**Negative-mode lipids of oleate-loaded human HuH-7 hepatoma cells carrying an empty vector**

HuH-7 is a human hepatoma cell line often used as a model of liver cells. These cells carry a stably integrated empty vector and serve as the control in a study of NAFLD risk genes such as GCKR, PPP1R3B and TM6SF2. They were grown in delipidated serum medium and then given 200 µM oleic acid bound to albumin for 24 hours to drive lipid storage. Lipids were extracted from whole cells and measured by reversed-phase LC-MS in negative ion mode.

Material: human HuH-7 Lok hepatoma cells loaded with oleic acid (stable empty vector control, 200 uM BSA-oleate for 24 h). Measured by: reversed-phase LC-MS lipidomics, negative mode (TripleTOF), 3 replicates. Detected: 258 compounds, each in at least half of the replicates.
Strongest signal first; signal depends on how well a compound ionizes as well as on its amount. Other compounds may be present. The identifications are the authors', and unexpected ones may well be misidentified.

| Rank | Name |
| --- | --- |
| 1 | FA 18:0 |
| 2 | FA 16:0 |
| 3 | FA 18:1 |
| 4 | PE 38:4 |
| 5 | PC 32:1 |
| 6 | PC 34:1 |
| 7 | PC 36:2 |
| 8 | PE 38:6 |
| 9 | FA 20:2 |
| 10 | PE 34:3 |
| 11 | PG 34:1 |
| 12 | FA 18:2 |
| 13 | PC 34:2 |
| 14 | FA 20:1 |
| 15 | PC 36:1 |
| 16 | FA 20:0 |
| 17 | CL 78:5 |
| 18 | PC 36:3 |
| 19 | FA 22:3 |
| 20 | CL 70:5 |
| 21 | PC 32:2 |
| 22 | PI 38:4 |
| 23 | PC 32:0 |
| 24 | PE 37:4 |
| 25 | PC 38:3 |
| 26 | PE 40:8 |
| 27 | FA 24:1 |
| 28 | PC 34:3 |
| 29 | PE 32:1 |
| 30 | PG 36:2 |
| 31 | PC 38:4 |
| 32 | PE 40:4 |
| 33 | Arachidonic acid |
| 34 | PC 30:1 |
| 35 | PC 30:0 |
| 36 | PE 40:7 |
| 37 | PG 38:3 |
| 38 | FA 22:0 |
| 39 | PC 36:4 |
| 40 | PC 33:1 |
| 41 | PI 38:3 |
| 42 | PC 38:2 |
| 43 | FA 22:1 |
| 44 | FA 22:2 |
| 45 | PE 35:4 |
| 46 | PC 38:5 |
| 47 | PC 35:1 |
| 48 | PS 38:3 |
| 49 | PC 31:0 |
| 50 | PE 39:3 |
| 51 | PG 40:5 |
| 52 | PE 42:4 |
| 53 | PE 37:3 |
| 54 | PE P-40:3 |
| 55 | PE 32:2 |
| 56 | PG 40:7 |
| 57 | PS 38:4 |
| 58 | PE 33:2 |
| 59 | PS 36:1 |
| 60 | PS 36:2 |
| 61 | Cer 18:1;O2/16:0 |
| 62 | FA 24:3 |
| 63 | PC 35:2 |
| 64 | PE P-38:3 |
| 65 | CL 66:3 |
| 66 | PC 32:3 |
| 67 | FA 24:0 |
| 68 | PG 36:3 |
| 69 | PC 37:3 |
| 70 | FA 24:2 |
| 71 | PC 31:1 |
| 72 | CL 80:5 |
| 73 | PS 34:1 |
| 74 | PE 35:1 |
| 75 | PE P-34:1 |
| 76 | PE 37:1 |
| 77 | PS 40:6 |
| 78 | PC 36:5 |
| 79 | PC 35:3 |
| 80 | PE 38:1 |
| 81 | PG 40:6 |
| 82 | PE 39:4 |
| 83 | PE 37:2 |
| 84 | PG 34:2 |
| 85 | Cer 18:1;O2/24:1 |
| 86 | PC 33:2 |
| 87 | PE 31:1 |
| 88 | PE 42:6 |
| 89 | PC 28:0 |
| 90 | PG 38:5 |
| 91 | PE P-38:4 |
| 92 | PE 40:2 |
| 93 | PI 36:2 |
| 94 | PE P-34:2 |
| 95 | PS 39:4 |
| 96 | PC 30:2 |
| 97 | PC 40:4 |
| 98 | PC 33:0 |
| 99 | PI 34:1 |
| 100 | PC 40:5 |
| 101 | PE 33:1 |
| 102 | PC 38:6 |
| 103 | PC 35:4 |
| 104 | PC 40:2 |
| 105 | PC 37:1 |
| 106 | PC 38:1 |
| 107 | PI 36:3 |
| 108 | PC 40:3 |
| 109 | PE P-38:1 |
| 110 | PC 42:2 |
| 111 | PI 37:3 |
| 112 | PG 36:1 |
| 113 | PC 29:0 |
| 114 | PE 42:8 |
| 115 | PE 42:3 |
| 116 | PE 39:6 |
| 117 | Cer 18:0;O2/16:0 |
| 118 | PE P-36:4 |
| 119 | PC 37:4 |
| 120 | PC 34:4 |
| 121 | PC 44:4 |
| 122 | PE 42:9 |
| 123 | CL 70:7 |
| 124 | PC 40:6 |
| 125 | PG 38:2 |
| 126 | PE 44:4 |
| 127 | Cer 18:1;O2/24:0 or Cer 18:0;O2/24:1 |
| 128 | PG 42:9 |
| 129 | PG 42:6 |
| 130 | PC 40:7 |
| 131 | PG 34:3 |
| 132 | PG 42:8 |
| 133 | PG 38:4 |
| 134 | PG 42:7 |
| 135 | PG 36:4 |
| 136 | PC 36:0 |
| 137 | PG 35:1 |
| 138 | PC 35:0 |
| 139 | PC 44:2 |
| 140 | PE 39:2 |
| 141 | PC 42:4 |
| 142 | PS 36:3 |
| 143 | PE P-38:5 |
| 144 | PG 38:6 |
| 145 | CL 70:2 |
| 146 | PG 35:2 |
| 147 | PE 36:6 |
| 148 | PC 42:3 |
| 149 | PC 42:1 |
| 150 | CL 74:11 |
| 151 | PS 34:2 |
| 152 | CL 68:4 |
| 153 | PC 39:3 |
| 154 | PS 38:5 |
| 155 | Cer 18:1;O2/22:0 |
| 156 | PA 34:1 |
| 157 | CL 70:4 |
| 158 | PI 38:5 |
| 159 | PC 44:3 |
| 160 | PC 38:7 |
| 161 | Cer 18:1;O2/18:0 |
| 162 | PC 40:1 |
| 163 | PI 40:5 |
| 164 | PS 40:4 |
| 165 | PC 39:1 |
| 166 | PE 41:4 |
| 167 | PE P-40:6 |
| 168 | PG 32:1 |
| 169 | PG 32:0 |
| 170 | Cer 18:1;O2/14:0 |
| 171 | PC 40:8 |
| 172 | PE 33:0 |
| 173 | PC 44:5 |
| 174 | Cer 18:1;O2/20:0 |
| 175 | PI 34:2 |
| 176 | CL 74:3 |
| 177 | PC 39:4 |
| 178 | PE P-38:6 |
| 179 | PC 42:5 |
| 180 | PG 40:8 |
| 181 | PS 32:1 |
| 182 | PC 36:6 |
| 183 | CL 66:5 |
| 184 | PI 36:4 |
| 185 | Cer 18:0;O2/24:0 |
| 186 | PC 46:5 |
| 187 | PC 42:6 |
| 188 | CL 70:3 |
| 189 | PE 44:3 |
| 190 | PE 36:0 |
| 191 | PE P-42:5 |
| 192 | PE P-42:6 |
| 193 | PG 42:5 |
| 194 | PC 42:10 |
| 195 | PC 41:2 |
| 196 | PE 38:0 |
| 197 | Cer 18:0;O2/22:0 |
| 198 | PS 39:3 |
| 199 | CL 72:4 |
| 200 | PG 38:7 |
| 201 | PC 44:1 |
| 202 | PC 39:5 |
| 203 | PC 46:4 |
| 204 | PC 37:5 |
| 205 | PG 39:6 |
| 206 | PC 42:9 |
| 207 | PI 36:1 |
| 208 | PE 31:0 |
| 209 | PE 37:0 |
| 210 | PS 36:4 |
| 211 | PC 41:1 |
| 212 | PE 39:1 |
| 213 | CL 68:3 |
| 214 | Cer 18:1;O2/26:1 |
| 215 | PC 39:7 |
| 216 | PC 44:6 |
| 217 | PI 40:4 |
| 218 | PE P-34:3 |
| 219 | CL 66:4 |
| 220 | PI 40:3 |
| 221 | PC 43:2 |
| 222 | PG 36:5 |
| 223 | PE P-36:5 |
| 224 | PG 32:2 |
| 225 | PE 46:4 |
| 226 | PC 42:8 |
| 227 | PS 40:7 |
| 228 | PG 42:10 |
| 229 | PI 40:6 |
| 230 | PE 41:6 |
| 231 | PC 39:6 |
| 232 | PC 42:7 |
| 233 | CerP 34:0 |
| 234 | PI 40:7 |
| 235 | Cer 18:0;O2/18:0 |
| 236 | PE P-36:0 |
| 237 | CL 68:5 |
| 238 | PE 44:1 |
| 239 | Cer 18:0;O2/14:0 |
| 240 | PC 46:6 |
| 241 | PA 32:1 |
| 242 | CL 72:3 |
| 243 | PG 35:3 |
| 244 | Cer 18:0;O2/20:0 |
| 245 | PG 33:2 |
| 246 | PC 43:1 |
| 247 | CL 72:5 |
| 248 | PS 38:6 |
| 249 | PC 26:0 |
| 250 | CL 68:2 |
| 251 | CL 72:6 |
| 252 | PI 38:6 |
| 253 | PG 39:7 |
| 254 | PG 30:0 |
| 255 | CL 74:6 |
| 256 | LPE 22:5 |
| 257 | LPE 24:1 |
| 258 | CL 64:4 |

Free fatty acids, mainly stearate, palmitate and oleate, carry the strongest signals, followed by arachidonate-containing PE 38:4 and common PC species. Free fatty acids ionize very efficiently in negative mode, and saturated ones are also frequent background contaminants, so signal strength across lipid classes is not a guide to relative amounts. Phospholipid classes such as PI, PS, PG and cardiolipin are also present.